**Arabidopsis thaliana TUBA6 – Tubulin alpha-6 chain**

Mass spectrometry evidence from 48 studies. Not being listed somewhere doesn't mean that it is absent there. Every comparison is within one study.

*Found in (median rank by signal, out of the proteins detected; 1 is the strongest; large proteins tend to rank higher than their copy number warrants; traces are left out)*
- mature pollen [#15 of 3700 (1 study)]
- cultured cells [#18 of 3500 (3 studies, 14 to 440)]
- embryo [#35 of 1900 (1 study)]
- seedling [#160 of 4000 (11 studies, middle half 62 to 660)]
- seedling (Arabidopsis thaliana with Actinacidiphila bryophytorum) [#180 of 2400 (1 study)]
- seedling (Arabidopsis thaliana with Actinacidiphila cocklensis) [#180 of 2400 (1 study)]
- whole plant [#710 of 4800 (4 studies, 150 to 4000)]
- rosette [#550 of 2500 (5 studies, 48 to 1100)]
- shoot [#910 of 4400 (5 studies, 52 to 4000)]
- dry seed [#730 of 2800 (1 study)]
- root [#1200 of 5700 (6 studies, 34 to 3900)]
- seed [#620 of 1000 (1 study)]

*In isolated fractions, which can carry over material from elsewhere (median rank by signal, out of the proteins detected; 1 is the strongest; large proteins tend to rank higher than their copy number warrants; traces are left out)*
- hypocotyl, cytosol [#23 of 1700 (1 study)]
- seed, polysomes [#47 of 5300 (1 study)]
- leaf, Golgi apparatus [#38 of 730 (1 study)]
- root, plasma membrane [#200 of 4800 (1 study)]
- seed, monosomes [#250 of 6300 (1 study)]
- pollen, mitochondria [#110 of 880 (1 study)]
- chloroplasts [#260 of 3700 (1 study)]
- cultured cells, clathrin-coated vesicles [#390 of 3400 (1 study)]
- leaf nuclei, nuclear extract [#310 of 1600 (1 study)]
- leaf, membranes [#390 of 2000 (2 studies, 370 to 420)]
- leaf apoplast, apoplastic fluid (Arabidopsis thaliana with Albugo laibachii) [#570 of 2000 (1 study)]
- inflorescence, nuclei-enriched extract [#840 of 3200 (1 study)]

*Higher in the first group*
- seeds of Arabidopsis thaliana accession Col-0; imbibed (48 h) vs after-ripened seeds, monosomal fraction: 5.4-fold (n=3)
- seeds of Arabidopsis thaliana accession Cvi-0; imbibed (48 h) vs after-ripened seeds, monosomal fraction: 2.6-fold (n=3)

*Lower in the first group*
- seeds of Arabidopsis thaliana accession Cvi-0 vs seeds of Arabidopsis thaliana accession Col-0; Cvi-0 vs Col-0, imbibed seeds, monosomal fraction: 7-fold (n=3)
- seeds of Arabidopsis thaliana accession Cvi-0 vs seeds of Arabidopsis thaliana accession Col-0; Cvi-0 vs Col-0, imbibed seeds, polysomal fraction: 6.3-fold (n=3)
- Arabidopsis thaliana plants; carbon starvation vs control with carbon, in atg5 knockout: 2-fold (n=4)
- Arabidopsis thaliana plants; carbon starvation vs control with carbon, in atg7 knockout: 1.8-fold (n=4)
- Arabidopsis thaliana plants; carbon starvation vs control with carbon, in atg8 nine-gene mutant: 2-fold (n=4)

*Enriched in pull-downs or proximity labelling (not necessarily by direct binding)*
- anti-GFP pull-downs from leaves of adult Arabidopsis thaliana plants inoculated with Pseudomonas syringae pv. tomato DC3000 hrcC-; YFP-RH3 pull-down vs untransformed control, Pst DC3000 hrcC- inoculated: 3.6-fold (n=3)
- anti-GFP pull-downs from leaves of adult Arabidopsis thaliana plants inoculated with Pseudomonas syringae pv. tomato DC3000 (HopZ1a); YFP-RH3 pull-down vs untransformed control, Pst DC3000 (HopZ1a) inoculated: 4.2-fold (n=3)
- anti-GFP pull-downs from three-week-old Arabidopsis thaliana plants; SWP73B-YFP pull-down vs YFP-only control: 2.2-fold (n=6)
- anti-GFP pull-downs from three-week-old Arabidopsis thaliana plants; SWP73A-YFP pull-down vs YFP-only control: 2.7-fold (n=6)
- streptavidin pull-downs of biotinylated proteins from Arabidopsis thaliana seedlings; Turbo-FMT pull-down vs Turbo-YFP pull-down: quantified only in Turbo-FMT (n=2)

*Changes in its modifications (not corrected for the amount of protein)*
- T340 phosphorylation (P29511): Arabidopsis thaliana suspension cell cultures; phosphate vs phosphate-starved: 8.2-fold higher (n=4)
- T349 phosphorylation (P29511): Arabidopsis thaliana suspension cell cultures; phosphate vs phosphate-starved: quantified only in phosphate (n=4)